Equus caballus MYO1C, Myosin IC

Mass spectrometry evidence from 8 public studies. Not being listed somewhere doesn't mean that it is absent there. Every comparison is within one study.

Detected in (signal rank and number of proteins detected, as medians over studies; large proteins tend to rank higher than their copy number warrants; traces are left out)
• myofibroblasts	#150 of 3200 (1 study)
• articular cartilage	#310 of 3000 (1 study)
• deep digital flexor tendon	#360 of 3900 (1 study)
• common digital extensor tendon	#460 of 3800 (1 study)
• superficial digital flexor tendon	#540 of 4600 (1 study)
• endometrium	#780 of 2000 (1 study)
• left ventricle	#1300 of 4500 (1 study)
• dental pulp	#580 of 880 (1 study)
• right ventricle	#1400 of 4600 (1 study)
• right atrium	#1600 of 4800 (1 study)
• left atrium	#1500 of 3500 (2 studies, 1500 to 1600)

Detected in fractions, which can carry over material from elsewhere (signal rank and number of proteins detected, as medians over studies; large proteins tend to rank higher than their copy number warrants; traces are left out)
• superficial digital flexor tendon, interfascicular matrix	#90 of 370 (1 study)